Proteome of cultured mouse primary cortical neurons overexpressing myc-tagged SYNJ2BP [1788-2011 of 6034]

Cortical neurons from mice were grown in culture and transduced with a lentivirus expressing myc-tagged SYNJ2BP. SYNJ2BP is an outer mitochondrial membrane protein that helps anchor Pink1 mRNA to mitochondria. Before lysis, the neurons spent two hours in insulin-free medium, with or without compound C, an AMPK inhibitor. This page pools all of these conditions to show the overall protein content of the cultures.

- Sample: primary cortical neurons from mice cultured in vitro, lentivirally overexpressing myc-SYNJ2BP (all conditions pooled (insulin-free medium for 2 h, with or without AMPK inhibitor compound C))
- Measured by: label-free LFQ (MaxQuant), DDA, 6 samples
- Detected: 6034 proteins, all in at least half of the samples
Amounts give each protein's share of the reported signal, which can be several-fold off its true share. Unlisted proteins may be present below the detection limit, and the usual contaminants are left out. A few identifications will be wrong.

Eif3m (Eukaryotic translation initiation factor 3 subunit M): 100 ppm; Crk (Adapter molecule crk): 100 ppm; Spryd4 (SPRY domain-containing protein 4): 100 ppm; Tmx3 (Protein disulfide-isomerase TMX3): 100 ppm; Ybx3 (Y-box-binding protein 3): 100 ppm; Csnk2a2 (Casein kinase II subunit alpha'): 100 ppm; Dlg2 (Disks large homolog 2): 100 ppm; Prnp (Major prion protein): 100 ppm; Acadm (Medium-chain specific acyl-CoA dehydrogenase, mitochondrial): 100 ppm; Anp32b (Acidic leucine-rich nuclear phosphoprotein 32 family member B): 100 ppm; Cdc42se2 (CDC42 small effector protein 2): 100 ppm.
Gcsh (Glycine cleavage system H protein, mitochondrial): 100 ppm; Erc2 (ERC protein 2): 100 ppm; Pde12 (2',5'-phosphodiesterase 12): 100 ppm; Map7d1 (MAP7 domain-containing protein 1): 100 ppm; Pde2a (cGMP-dependent 3',5'-cyclic phosphodiesterase): 100 ppm; Dap3 (Small ribosomal subunit protein mS29): 100 ppm; Poldip3 (Polymerase delta-interacting protein 3): 100 ppm; Dner (Delta and Notch-like epidermal growth factor-related receptor): 100 ppm; Pacs1 (Phosphofurin acidic cluster sorting protein 1): 100 ppm; Tmsb15b1 (Thymosin beta): 100 ppm; Sumo1 (Small ubiquitin-related modifier 1): 100 ppm.
Amer2 (APC membrane recruitment protein 2): 100 ppm; Fsaf1 (40S small subunit processome assembly factor 1): 100 ppm; Dmxl1 (DmX-like protein 1): 100 ppm; Srsf11 (Serine and arginine-rich splicing factor 11): 99 ppm; Eif5b (Eukaryotic translation initiation factor 5B): 99 ppm; Cdk16 (Cyclin-dependent kinase 16): 99 ppm; Rbm4 (RNA-binding protein 4): 99 ppm; Gabrb3 (Gamma-aminobutyric acid receptor subunit beta-3): 99 ppm; Srrt (Serrate RNA effector molecule homolog): 99 ppm; Capn2 (Calpain-2 catalytic subunit): 99 ppm; Kif5a (Kinesin heavy chain isoform 5A): 99 ppm.
Nes (Nestin): 98 ppm; Ctbp2 (C-terminal-binding protein 2): 98 ppm; Pcdh19 (Protocadherin-19): 98 ppm; Elp1 (Elongator complex protein 1): 98 ppm; Nmt1 (Glycylpeptide N-tetradecanoyltransferase 1): 98 ppm; Cars1 (Cysteine--tRNA ligase, cytoplasmic): 97 ppm; Lpcat1 (Lysophosphatidylcholine acyltransferase 1): 97 ppm; Nxf1 (Nuclear RNA export factor 1): 97 ppm; Slc27a4 (Long-chain fatty acid transport protein 4): 97 ppm; Sh3glb2 (Endophilin-B2): 97 ppm; Fech (Ferrochelatase, mitochondrial): 97 ppm.
Tmed4 (Transmembrane emp24 domain-containing protein 4): 97 ppm; Ube2o ((E3-independent) E2 ubiquitin-conjugating enzyme UBE2O): 97 ppm; Far1 (Fatty acyl-CoA reductase 1): 97 ppm; Kidins220 (Kinase D-interacting substrate of 220 kDa): 97 ppm; Ranbp2 (E3 SUMO-protein ligase RanBP2): 97 ppm; Arhgap35 (Rho GTPase-activating protein 35): 97 ppm; Mob4 (MOB-like protein phocein): 97 ppm; Sec63 (Translocation protein SEC63 homolog): 97 ppm; Fip1l1 (Pre-mRNA 3'-end-processing factor FIP1): 96 ppm; Mta2 (Metastasis-associated protein MTA2): 96 ppm; Ppm1a (Protein phosphatase 1A): 96 ppm.
Sel1l (Protein sel-1 homolog 1): 96 ppm; Gsk3a (Glycogen synthase kinase-3 alpha): 96 ppm; Gabra2 (Gamma-aminobutyric acid receptor subunit alpha-2): 96 ppm; Gns (N-acetylglucosamine-6-sulfatase): 96 ppm; Kpna4 (Importin subunit alpha-3): 96 ppm; Mpped2 (Metallophosphoesterase MPPED2): 96 ppm; Mtarc2 (Mitochondrial amidoxime reducing component 2): 96 ppm; Atic (Bifunctional purine biosynthesis protein ATIC): 96 ppm; Pogz (Pogo transposable element with ZNF domain): 95 ppm; Ndufv3 (NADH:ubiquinone oxidoreductase core subunit V3): 95 ppm; Maea (E3 ubiquitin-protein transferase MAEA): 95 ppm.
Fam3c (Protein FAM3C): 95 ppm; Nfasc (Neurofascin): 95 ppm; Lsm8 (U6 snRNA-associated Sm-like protein LSm8): 95 ppm; Scamp3 (Secretory carrier-associated membrane protein 3): 95 ppm; Ddx3y (ATP-dependent RNA helicase DDX3Y): 95 ppm; Get1 (Guided entry of tail-anchored proteins factor 1): 95 ppm; Atxn2l (Ataxin-2-like protein): 94 ppm; Mrpl37 (Large ribosomal subunit protein mL37): 94 ppm; Aamdc (Mth938 domain-containing protein): 94 ppm; Nop2 (28S rRNA (cytosine-C(5))-methyltransferase): 94 ppm; Znf638 (Zinc finger protein 638): 94 ppm.
Srp54 (Signal recognition particle subunit SRP54): 94 ppm; Hdlbp (Vigilin): 94 ppm; Bpnt2 (Golgi-resident adenosine 3',5'-bisphosphate 3'-phosphatase): 94 ppm; Tnik (Traf2 and NCK-interacting protein kinase): 94 ppm; Tom1l2 (TOM1-like protein 2): 94 ppm; Nrdc (Nardilysin): 94 ppm; Cox6a1 (Cytochrome c oxidase subunit 6A1, mitochondrial): 94 ppm; Ensa (Alpha-endosulfine): 94 ppm; Rab2b (Ras-related protein Rab-2B): 94 ppm; Pcyox1l (Prenylcysteine oxidase 1-like): 94 ppm; Parp1 (Poly [ADP-ribose] polymerase 1): 94 ppm.
Gpt2 (Alanine aminotransferase 2): 94 ppm; Ttyh1 (Protein tweety homolog 1): 94 ppm; Mapk8ip3 (C-Jun-amino-terminal kinase-interacting protein 3): 93 ppm; Ylpm1 (YLP motif-containing protein 1): 93 ppm; Nasp (Nuclear autoantigenic sperm protein): 93 ppm; Snx2 (Sorting nexin-2): 93 ppm; Slc39a7 (Zinc transporter SLC39A7): 93 ppm; Pdcd6ip (Programmed cell death 6-interacting protein): 93 ppm; Cops7b (COP9 signalosome complex subunit 7b): 93 ppm; Sdhd (Succinate dehydrogenase [ubiquinone] cytochrome b small subunit, mitochondrial): 93 ppm; Gar1 (H/ACA ribonucleoprotein complex subunit 1): 93 ppm.
Isoc2a (Isochorismatase domain-containing protein 2A): 93 ppm; Appl1 (DCC-interacting protein 13-alpha): 93 ppm; Gps1 (COP9 signalosome complex subunit 1): 93 ppm; Lsm14b (Protein LSM14 homolog B): 93 ppm; Emc3 (ER membrane protein complex subunit 3): 93 ppm; Strn3 (Striatin-3): 93 ppm; Ptpn1 (Tyrosine-protein phosphatase non-receptor type 1): 93 ppm; Rab4b (Ras-related protein Rab-4B): 92 ppm; Ubqln4 (Ubiquilin-4): 92 ppm; Rimklb (Beta-citrylglutamate synthase B): 92 ppm; Carmil3 (Capping protein, Arp2/3 and myosin-I linker protein 3): 92 ppm.
Eno2 (Gamma-enolase): 92 ppm; Cntfr (Ciliary neurotrophic factor receptor subunit alpha): 92 ppm; Bnip1 (Vesicle transport protein SEC20): 92 ppm; Pip5k1c (Phosphatidylinositol 4-phosphate 5-kinase type-1 gamma): 92 ppm; Ap3m1 (AP-3 complex subunit mu-1): 92 ppm; Rab21 (Ras-related protein Rab-21): 92 ppm; Ppp1r1a (Protein phosphatase 1 regulatory subunit 1A): 92 ppm; Pdxk (Pyridoxal kinase): 92 ppm; Panx1 (Pannexin-1): 92 ppm; Mcts1 (Malignant T-cell-amplified sequence 1): 92 ppm; Rab4a (Ras-related protein Rab-4A): 92 ppm.
Met (Hepatocyte growth factor receptor): 92 ppm; Epm2aip1 (EPM2A-interacting protein 1): 92 ppm; Syvn1 (E3 ubiquitin-protein ligase synoviolin): 92 ppm; Atp1b2 (Sodium/potassium-transporting ATPase subunit beta-2): 92 ppm; Cops8 (COP9 signalosome complex subunit 8): 91 ppm; Gga1 (ADP-ribosylation factor-binding protein GGA1): 91 ppm; Dnajb6 (DnaJ homolog subfamily B member 6): 91 ppm; Gsto1 (Glutathione S-transferase omega-1): 91 ppm; Ubtf (Nucleolar transcription factor 1): 91 ppm; Ank3 (Ankyrin-3): 91 ppm; Dmxl2 (DmX-like protein 2): 91 ppm.
Rab12 (Ras-related protein Rab-12): 91 ppm; Lsm6 (U6 snRNA-associated Sm-like protein LSm6): 91 ppm; Pum1 (Pumilio homolog 1): 91 ppm; Chmp5 (Charged multivesicular body protein 5): 91 ppm; Fdft1 (Squalene synthase): 91 ppm; Zmym2 (Zinc finger MYM-type protein 2): 90 ppm; Ctps1 (CTP synthase 1): 90 ppm; Abce1 (ATP-binding cassette sub-family E member 1): 90 ppm; Mark1 (Serine/threonine-protein kinase MARK1): 90 ppm; Cpd (Carboxypeptidase D): 90 ppm; Slc6a6 (Sodium- and chloride-dependent taurine transporter): 90 ppm.
Pip4p1 (Type 1 phosphatidylinositol 4,5-bisphosphate 4-phosphatase): 89 ppm; Guk1 (Guanylate kinase): 89 ppm; Atp6ap1 (V-type proton ATPase subunit S1): 89 ppm; Nectin1 (Nectin-1): 89 ppm; Ptprs (Receptor-type tyrosine-protein phosphatase S): 89 ppm; Cyth2 (Cytohesin-2): 89 ppm; Emc7 (Endoplasmic reticulum membrane protein complex subunit 7): 89 ppm; Iglon5 (IgLON family member 5): 89 ppm; Myo1b (Unconventional myosin-Ib): 89 ppm; Exoc8 (Exocyst complex component 8): 89 ppm; Ncbp2 (Nuclear cap-binding protein subunit 2): 89 ppm.
Dock7 (Dedicator of cytokinesis protein 7): 89 ppm; Prkce (Protein kinase C epsilon type): 89 ppm; Gabbr1 (Gamma-aminobutyric acid type B receptor subunit 1): 89 ppm; Prp4k (Serine/threonine-protein kinase PRP4 homolog): 88 ppm; Dpm1 (Dolichol-phosphate mannosyltransferase subunit 1): 88 ppm; Oxsr1 (Serine/threonine-protein kinase OSR1): 88 ppm; Tars1 (Threonine--tRNA ligase 1, cytoplasmic): 88 ppm; Smc1a (Structural maintenance of chromosomes protein 1A): 88 ppm; Ipo9 (Importin-9): 88 ppm; Cops6 (COP9 signalosome complex subunit 6): 87 ppm; Map1s (Microtubule-associated protein 1S): 87 ppm.
Chmp1a (Charged multivesicular body protein 1a): 87 ppm; Actr10 (Actin-related protein 10): 87 ppm; Cdc42bpb (Serine/threonine-protein kinase MRCK beta): 87 ppm; Chd3 (Chromodomain helicase DNA binding protein 3): 87 ppm; Timm8b (Mitochondrial import inner membrane translocase subunit Tim8 B): 87 ppm; Akap9 (A-kinase anchor protein 9): 87 ppm; Actn1 (Alpha-actinin-1): 87 ppm; Gsr (Glutathione reductase, mitochondrial): 87 ppm; Dpm3 (Dolichol-phosphate mannosyltransferase subunit 3): 87 ppm; Arcn1 (Coatomer subunit delta): 87 ppm; Mccc2 (Methylcrotonoyl-CoA carboxylase beta chain, mitochondrial): 87 ppm.
Preb (Guanine nucleotide-exchange factor SEC12): 87 ppm; Vamp4 (Vesicle-associated membrane protein 4): 86 ppm; Stx6 (Syntaxin-6): 86 ppm; Reep2 (Receptor expression-enhancing protein 2): 86 ppm; Tdrkh (Tudor and KH domain-containing protein): 86 ppm; Acadvl (Very long-chain specific acyl-CoA dehydrogenase, mitochondrial): 86 ppm; Atp1a2 (Sodium/potassium-transporting ATPase subunit alpha-2): 86 ppm; Txnrd2 (Thioredoxin reductase 2, mitochondrial): 86 ppm; Pex14 (Peroxisomal membrane protein PEX14): 86 ppm; Grcc10 (Protein C10): 86 ppm; Tollip (Toll-interacting protein): 86 ppm.
Ube3a (Ubiquitin-protein ligase E3A): 86 ppm; Apbb1 (Amyloid beta precursor protein binding family B member 1): 86 ppm; Ndrg2 (Protein NDRG2): 85 ppm; Sqstm1 (Sequestosome-1): 85 ppm; Erg28 (Ergosterol biosynthetic protein 28 homolog): 85 ppm; Kifap3 (Kinesin-associated protein 3): 85 ppm; Ppp1r21 (Protein phosphatase 1 regulatory subunit 21): 85 ppm; Ppm1g (Protein phosphatase 1G): 85 ppm; Exoc4 (Exocyst complex component 4): 85 ppm; Cryzl1 (Quinone oxidoreductase-like protein 1): 85 ppm; Ppp1r2 (Protein phosphatase inhibitor 2): 85 ppm.
Mrpl41 (Large ribosomal subunit protein mL41): 85 ppm; Carm1 (Histone-arginine methyltransferase CARM1): 85 ppm; Jpt2 (Jupiter microtubule associated homolog 2): 85 ppm; Opa3 (Optic atrophy 3 protein homolog): 85 ppm; Gtf2i (General transcription factor II-I): 85 ppm; Fam177a1 (Protein FAM177A1): 84 ppm; Ctnnbl1 (Beta-catenin-like protein 1): 84 ppm; Sec62 (Translocation protein SEC62): 84 ppm; Ncoa4 (Nuclear receptor coactivator 4): 84 ppm; Crkl (Crk-like protein): 84 ppm; Hdac6 (Protein deacetylase HDAC6): 84 ppm.
Srsf9 (Serine/arginine-rich splicing factor 9): 84 ppm; Sri (Sorcin): 84 ppm; Uba2 (SUMO-activating enzyme subunit 2): 84 ppm; Smarcd1 (SWI/SNF-related matrix-associated actin-dependent regulator of chromatin subfamily D member 1): 84 ppm; Ndufb2 (NADH dehydrogenase [ubiquinone] 1 beta subcomplex subunit 2, mitochondrial): 84 ppm; Adpgk (ADP-dependent glucokinase): 84 ppm; Tnpo1 (Transportin-1): 84 ppm; Mrpl11 (Large ribosomal subunit protein uL11m): 84 ppm; Frmd4a (FERM domain-containing protein 4A): 83 ppm; Hcfc1 (Host cell factor 1): 83 ppm; Bola2 (BolA-like protein 2): 83 ppm.
Cpsf2 (Cleavage and polyadenylation specificity factor subunit 2): 83 ppm; Sirpa (Tyrosine-protein phosphatase non-receptor type substrate 1): 83 ppm; Anxa6 (Annexin A6): 83 ppm; Ube2g1 (Ubiquitin-conjugating enzyme E2 G1): 83 ppm.